== Peflin (PEF1), Homo sapiens (entries 1 to 251 of 754) ==

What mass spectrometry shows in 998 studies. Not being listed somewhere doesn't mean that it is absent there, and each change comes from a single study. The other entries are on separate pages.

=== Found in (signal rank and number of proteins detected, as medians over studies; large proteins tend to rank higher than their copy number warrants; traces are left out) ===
• cardiac fibroblasts [#170 of 3900 (1 study)]
• blastocyst [#680 of 5800 (1 study)]
• HMy2.C1R cells [#830 of 7700 (1 study)]
• IMR-90 cells [#870 of 7500 (1 study)]
• jejunal enteroids [#830 of 6700 (1 study)]
• NCI-H660 cells [#990 of 9500 (1 study)]
• semen [#450 of 1800 (1 study)]
• seminal plasma [#310 of 780 (1 study)]
• iPSC-derived dopaminergic neurons [#1000 of 8800 (1 study)]
• MDA-MB-415 cells [#720 of 4000 (1 study)]
• trigeminal ganglion [#560 of 2300 (1 study)]
• substantia nigra [#850 of 5200 (1 study)]
• QBI-293 cells [#1000 of 7000 (1 study)]
• bile duct [#830 of 4600 (1 study)]
• infected red blood cells (Plasmodium falciparum with Homo sapiens) [#560 of 1900 (1 study)]
• skin organoid epidermis [#1100 of 7100 (1 study)]
• frontal cortex [#950 of 5500 (2 studies, 730 to 1200)]
• organotypic epidermis [#1100 of 6700 (1 study)]
• jejunal enterocytes [#1100 of 6200 (1 study)]
• HEK293 Flp-In cells [#1300 of 8400 (1 study)]
• articular chondrocytes [#1200 of 7200 (1 study)]
• prostate cancer organoids [#1200 of 7100 (1 study)]
• HGEK-16 gingival keratinocytes (Homo sapiens with Aggregatibacter aphrophilus) [#840 of 3300 (1 study)]
• jejunal mucosa [#1200 of 6400 (1 study)]
• epidermis of skin equivalent [#920 of 3700 (1 study)]
• mitral valve [#830 of 3000 (1 study)]
• HGEK-16 gingival keratinocytes (Homo sapiens with Aggregatibacter actinomycetemcomitans) [#890 of 3300 (1 study)]
• OECM-1 cells [#1300 of 6700 (1 study)]
• stem cell-derived islets [#1100 of 4700 (1 study)]
• mobilized peripheral blood CD34+ cells [#1400 of 8300 (1 study)]
• Flp-In 293 cells [#1400 of 7700 (1 study)]
• HGEK-16 gingival keratinocytes (Homo sapiens with Aggregatibacter aphrophilus with Aggregatibacter actinomycetemcomitans) [#910 of 3300 (1 study)]
• HMC3 cells [#1400 of 8100 (2 studies, 980 to 1900)]
• stratum corneum [#970 of 3500 (1 study)]
• skin tumor [#1300 of 6500 (1 study)]
• exocrine pancreas [#1300 of 5800 (2 studies, 1100 to 1400)]
• HGEK-16 gingival keratinocytes [#920 of 3100 (1 study)]
• endothelial colony forming cells [#1500 of 8300 (1 study)]
• patient-derived tumoroids [#1400 of 6600 (1 study)]
• liver sinusoidal endothelial cells [#1400 of 6800 (1 study)]
• infrarenal aorta [#830 of 2300 (1 study)]
• pericytes (Homo sapiens with Human immunodeficiency virus 1 with Severe acute respiratory syndrome coronavirus 2) [#1400 of 6500 (1 study)]
• glomerulus [#950 of 2900 (2 studies, 780 to 1100)]
• femoral artery [#1100 of 3600 (1 study)]
• vertebra [#1300 of 5700 (1 study)]
• skin dermal-epidermal junction [#540 of 920 (1 study)]
• pericytes (Homo sapiens with Severe acute respiratory syndrome coronavirus 2) [#1500 of 6500 (1 study)]
• iPSC-derived midbrain dopaminergic neurons [#1500 of 6800 (2 studies, 1400 to 1500)]
• LX-2 cells [#1600 of 7300 (2 studies, 1400 to 1700)]
• peripheral blood AML blasts [#1400 of 5500 (1 study)]
• Purkinje cells [#1100 of 3400 (1 study)]
• sweat [#560 of 920 (2 studies, 550 to 580)]
• coronary artery smooth muscle cells [#1100 of 3600 (2 studies)]
• peripheral blood mononuclear cells [#1400 of 5900 (5 studies, 1200 to 3800)]
• amygdala [#770 of 1700 (1 study)]
• CA1 region of hippocampus [#1400 of 5300 (1 study)]
• entorhinal cortex [#1300 of 4800 (1 study)]
• esophagus [#1400 of 5800 (3 studies, 1200 to 3000)]
• Ewing sarcoma cells [#1600 of 7300 (1 study)]
• AMO-1 cells [#1400 of 5300 (1 study)]
• medulloblastoma tumor [#1700 of 8300 (1 study)]
• middle temporal gyrus [#1100 of 3200 (1 study)]
• transplanted colon organoids [#1300 of 4700 (1 study)]
• SEM cells [#1700 of 8100 (1 study)]
• colon goblet cells [#1600 of 6800 (1 study)]
• neutrophils [#1100 of 3000 (4 studies, 800 to 1200)]
• sensorimotor cortex [#1100 of 3200 (1 study)]
• blood [#1100 of 3400 (1 study)]
• H460 cells [#1600 of 6500 (1 study)]
• pelvis [#1400 of 5400 (1 study)]
• leukemic stem/progenitor cells [#1700 of 7800 (1 study)]
• cerebral cortex [#1500 of 5500 (4 studies, 1100 to 2700)]
• hESC-derived organoids [#1700 of 7200 (1 study)]
• red blood cells [#610 of 930 (1 study)]
• RH36 cells [#1300 of 4300 (1 study)]
• left ventricle myocardium [#1100 of 2800 (1 study)]
• uterine fluid [#1000 of 2400 (1 study)]
• iPSC-derived astrocytes (Homo sapiens with JC polyomavirus) [#1800 of 7600 (1 study)]
• pancreas [#1600 of 6300 (2 studies, 1400 to 1900)]
• occipital artery [#1300 of 4200 (1 study)]
• colon cancer cells [#1600 of 6100 (1 study)]
• HEK293 cells [#1700 of 6700 (38 studies, middle half 1400 to 2200)]
• medulloblastoma [#1800 of 7700 (2 studies, 1700 to 2000)]
• aortic valve [#1300 of 3800 (1 study)]
• perirhinal cortex [#1500 of 4900 (1 study)]
• circulating osteoprogenitor cells [#1100 of 2900 (1 study)]
• pancreatic tumor [#1900 of 8200 (2 studies, 1600 to 2300)]
• EBC-1 cells [#1500 of 5000 (2 studies, 1300 to 1800)]
• colorectal cancer organoids [#1800 of 6400 (1 study)]
• HCC1937 cells [#1400 of 4100 (1 study)]
• cardiac endothelial cells [#2000 of 8400 (1 study)]
• chronic lymphocytic leukemia cells [#1400 of 3800 (3 studies, 610 to 1700)]
• thyroid [#970 of 1900 (2 studies, 910 to 1000)]
• Huh7 cells (Homo sapiens with Dengue virus) [#950 of 1800 (1 study)]
• colon submucosa/wall [#1200 of 3000 (1 study)]
• RD cells [#2000 of 7700 (2 studies, 1900 to 2000)]
• Huh7 cells (Homo sapiens with Zika virus) [#960 of 1800 (1 study)]
• coronary artery endothelial cells [#1600 of 4800 (2 studies, 1500 to 1600)]
• synovial fibroblasts [#1400 of 4100 (2 studies, 900 to 2000)]
• thyroid gland [#1500 of 4100 (2 studies, 1300 to 1700)]
• astrocytes (Homo sapiens with Severe acute respiratory syndrome coronavirus 2) [#1700 of 5600 (1 study)]
• OV231 cells [#1900 of 7200 (1 study)]
• liver endothelial cells [#2100 of 8400 (1 study)]
• astrocytes (Homo sapiens with Human immunodeficiency virus 1 with Severe acute respiratory syndrome coronavirus 2) [#1700 of 5600 (1 study)]
• SaOS-2 cells [#1700 of 5400 (2 studies, 1500 to 1800)]
• temporal artery [#1500 of 4200 (1 study)]
• EGI-1 cells [#1700 of 5800 (1 study)]
• BE(2)-C cells [#2000 of 7400 (1 study)]
• saliva (microbial community with Homo sapiens) [#860 of 1400 (1 study)]
• lung [#1800 of 5800 (5 studies, 1600 to 3000)]
• JHOC-5 cells [#1900 of 6900 (2 studies, 1900 to 2000)]
• patient-derived glioblastoma cells [#1500 of 4100 (1 study)]
• SK-MEL-2 cells [#1900 of 6600 (1 study)]
• iPSC-derived endothelial cells [#1900 of 6700 (1 study)]
• MEG-01 cells [#2000 of 7300 (2 studies, 1300 to 2700)]
• epidermis [#1200 of 2600 (1 study)]
• BeWo b30 cells [#1500 of 4000 (1 study)]
• PC-3 cells [#1900 of 6400 (9 studies, middle half 1800 to 2200)]
• HEK293T cells [#1800 of 5600 (37 studies, middle half 1400 to 2500)]
• skull [#1500 of 4200 (2 studies, 1300 to 1800)]
• SK-MEL-28 cells [#2500 of 11000 (1 study)]
• pheochromocytoma cells [#1400 of 3600 (1 study)]
• colon organoids [#1700 of 4800 (2 studies, 1500 to 1900)]
• olfactory neuroepithelial cells [#1300 of 2900 (1 study)]
• KGN cells [#1500 of 4100 (3 studies, 1500 to 2700)]
• adrenal gland [#2000 of 6900 (2 studies, 1800 to 2200)]
• PEO1 cells [#1900 of 6300 (1 study)]
• AC16 cells [#1900 of 6500 (2 studies, 1600 to 2300)]
• brain [#1600 of 4500 (4 studies, 830 to 2500)]
• Calu-3 cells (Homo sapiens with Severe acute respiratory syndrome coronavirus 2) [#2100 of 7400 (4 studies, 1000 to 3300)]
• H1299 cells [#2100 of 7300 (3 studies, 1900 to 2400)]
• Merkel cell carcinoma xenograft tumor (Homo sapiens with Mus musculus) [#2500 of 11000 (1 study)]
• dentate gyrus [#1700 of 4900 (1 study)]
• BT-549 cells [#2000 of 7000 (3 studies, 1300 to 3900)]
• glioblastoma cells [#1900 of 6400 (5 studies, 970 to 4000)]
• monocyte-derived mature dendritic cells (Homo sapiens with Human alphaherpesvirus 2) [#1500 of 3900 (1 study)]
• breast tumor [#1600 of 4400 (6 studies, 1000 to 2100)]
• liver metastasis [#2000 of 7000 (1 study)]
• umbilical vein endothelial cells [#1800 of 5600 (4 studies, 1500 to 3100)]
• cardiac organoids [#1800 of 5200 (2 studies, 1600 to 1900)]
• DKFZ-BT40 cells [#1800 of 5600 (1 study)]
• Calu-3 cells [#2100 of 7400 (2 studies, 2100 to 2200)]
• lymphoma cell lines [#2400 of 9100 (1 study)]
• lymph node [#1100 of 2000 (1 study)]
• umbilical cord blood [#1200 of 2200 (1 study)]
• lymphoblastoid cells [#1500 of 3600 (2 studies, 1300 to 1700)]
• T-ALL cells [#1700 of 4800 (2 studies, 1400 to 2000)]
• intestine [#1300 of 2600 (1 study)]
• thoracic aorta [#2000 of 6800 (1 study)]
• brainstem [#1600 of 4000 (1 study)]
• MDA-MB-436 cells [#1000 of 1600 (1 study)]
• white matter [#1500 of 3600 (3 studies, 1000 to 2600)]
• blood outgrowth endothelial cells [#2300 of 8300 (1 study)]
• kidney endothelial cells [#2300 of 8500 (1 study)]
• retina [#1600 of 4100 (2 studies, 1400 to 1800)]
• mature monocyte-derived dendritic cells (Homo sapiens with human herpesvirus 2) [#1600 of 3800 (1 study)]
• hippocampus [#1700 of 4700 (2 studies, 1500 to 1900)]
• HCT-15 cells [#1900 of 5900 (2 studies, 670 to 3200)]
• LNCaP cells [#2000 of 6300 (5 studies, 1800 to 3500)]
• A431 cells [#2000 of 6200 (4 studies, 970 to 4400)]
• choroid plexus organoids [#2000 of 6300 (1 study)]
• high-grade glioma [#1500 of 3500 (2 studies, 1100 to 1900)]
• HMEC-1 cells [#1500 of 3300 (1 study)]
• SW1463 cells [#2400 of 8600 (1 study)]
• duodenum [#980 of 1500 (1 study)]
• meningioma [#1200 of 2100 (1 study)]
• lung adenocarcinoma cells [#2200 of 7100 (2 studies, 1400 to 2900)]
• LGG275 astrocytoma cells [#1900 of 5300 (1 study)]
• DU145 cells [#2000 of 6200 (2 studies, 1800 to 2300)]
• MV4-11 cells [#2100 of 6700 (5 studies, 1300 to 3000)]
• trophoblast stem cells [#1900 of 5200 (2 studies, 1400 to 2300)]
• LPS141 cells [#2100 of 6600 (1 study)]
• sputum [#1300 of 2600 (1 study)]
• pericytes [#2100 of 6500 (1 study)]
• telencephalic organoids [#2000 of 5900 (1 study)]
• HSMM-C3 cells [#1700 of 4100 (1 study)]
• CD8+ T cells [#1300 of 2600 (3 studies, 920 to 1500)]
• urine [#1200 of 2200 (3 studies, 960 to 1500)]
• iPSC-derived podocytes [#1500 of 3400 (1 study)]
• microglia [#2200 of 7200 (1 study)]
• HFFF-TERT fibroblasts (Homo sapiens with human cytomegalovirus) [#2000 of 5800 (1 study)]
• lentoid bodies [#2500 of 8700 (1 study)]
• SK-N-BE(2)-C cells [#1800 of 4700 (1 study)]
• carotid artery [#1200 of 2200 (1 study)]
• DKFZ-BT66 cells [#2000 of 5700 (1 study)]
• HEK293A cells [#1700 of 4400 (1 study)]
• Jurkat cells [#2100 of 6500 (13 studies, middle half 1500 to 2500)]
• carotid atherosclerotic plaque [#1800 of 4400 (1 study)]
• skin fibroblasts [#1800 of 4500 (6 studies, 1300 to 2400)]
• HT-29 cells [#2400 of 8300 (4 studies, 1400 to 3100)]
• differentiated neural progenitor cells [#2100 of 5900 (1 study)]
• JSQ-3 cells [#1500 of 3300 (1 study)]
• brain endothelial cells [#2500 of 8500 (1 study)]
• small airway [#1400 of 2600 (1 study)]
• Huh1 cells [#2100 of 5900 (2 studies, 1800 to 2300)]
• T cells [#1500 of 3000 (5 studies, 1300 to 1800)]
• myoblasts (Homo sapiens with Zika virus) [#1500 of 3300 (1 study)]
• T24 cells [#2400 of 7700 (2 studies, 1900 to 2900)]
• myoblasts [#1600 of 3400 (1 study)]
• melanoma [#2300 of 7300 (3 studies, 2000 to 3800)]
• pancreatic duct-like organoids [#1900 of 5200 (2 studies, 1600 to 2200)]
• neural stem cells [#2500 of 8400 (2 studies, 1900 to 3000)]
• exocrine pancreas parenchyma [#2100 of 5900 (1 study)]
• bone marrow mesenchymal stromal cells [#1900 of 4800 (2 studies, 1800 to 2000)]
• OVCAR-8 cells [#2200 of 6300 (2 studies, 1200 to 3100)]
• brain organoids (Homo sapiens with Oropouche virus) [#2000 of 5200 (1 study)]
• Huh7 cells (Homo sapiens with Poliovirus) [#1200 of 1800 (1 study)]
• breast [#2200 of 6600 (2 studies, 1200 to 3200)]
• brown adipocytes [#1500 of 3100 (1 study)]
• SNU-387 cells [#2200 of 6300 (2 studies, 1700 to 2700)]
• fibroblasts (Homo sapiens with Murine respirovirus) [#2300 of 7300 (1 study)]
• urinary bladder [#1800 of 4600 (1 study)]
• meninges [#1500 of 3100 (1 study)]
• interventricular septum [#2000 of 5400 (1 study)]
• skin mast cells [#1500 of 2900 (1 study)]
• QH cells [#1600 of 3500 (1 study)]
• OVCAR-3 cells [#2600 of 8700 (2 studies, 2100 to 3000)]
• MFM223 and MDA-MB-231 cells [#2300 of 6900 (1 study)]
• HUVEC [#2400 of 7500 (4 studies, 1900 to 3600)]
• aortic endothelial cells [#2200 of 6100 (2 studies, 2100 to 2200)]
• Panc-1 cells [#2300 of 7200 (4 studies, 1800 to 2700)]
• bone marrow mesenchymal progenitor cells [#1600 of 3500 (1 study)]
• tear fluid [#1500 of 3100 (3 studies, 1500 to 1900)]
• B cells [#1900 of 4900 (2 studies, 130 to 3700)]
• head and neck squamous cell carcinoma tumor [#2700 of 9200 (1 study)]
• monocyte-derived mature dendritic cells (Homo sapiens with Human alphaherpesvirus 1) [#1700 of 3900 (1 study)]
• myocardium [#1500 of 2800 (1 study)]
• colorectal adenoma [#2000 of 5200 (2 studies, 1500 to 2500)]
• blood neutrophils [#1800 of 4000 (7 studies, 1100 to 2100)]
• Huh7 xenograft tumor (Homo sapiens with Mus musculus) [#1900 of 4400 (1 study)]
• anterior lens capsule [#2100 of 5500 (1 study)]
• iPSC-derived cardiomyocytes [#2200 of 6400 (4 studies, 1700 to 3900)]
• kidney organoids [#1700 of 3800 (2 studies, 1700 to 1800)]
• iPSC-derived midbrain progenitor cells [#2300 of 6700 (1 study)]
• SK-OV-3 cells [#2000 of 4800 (3 studies, 1400 to 2200)]
• dermal fibroblasts [#2100 of 5700 (7 studies, 830 to 3300)]
• KURAMOCHI cells [#2000 of 5100 (1 study)]
• Ramos cells [#2100 of 5500 (4 studies, 1700 to 2800)]
• iPSC-derived astrocytes [#2300 of 6800 (4 studies, 1200 to 4600)]
• monocyte-derived mature dendritic cells [#1800 of 3900 (1 study)]
• ovarian tumor [#2400 of 7300 (3 studies, 2200 to 2700)]
• UT-7 cells [#2200 of 5900 (1 study)]
• astrocytes [#2000 of 4800 (2 studies, 1900 to 2000)]
• tumor interstitial fluid [#1300 of 2200 (1 study)]
• colon [#1900 of 4400 (5 studies, 1400 to 2900)]
• CD4+CCR6+ T cells [#2000 of 5000 (1 study)]
• cerebral organoids [#2100 of 5400 (9 studies, middle half 1800 to 2700)]
• CaOV3 cells [#2000 of 5000 (1 study)]
• skin [#2000 of 4700 (5 studies, 830 to 2300)]
• pancreatic islets [#2200 of 5800 (2 studies, 1300 to 3000)]
• iPS cells [#2400 of 7100 (2 studies)]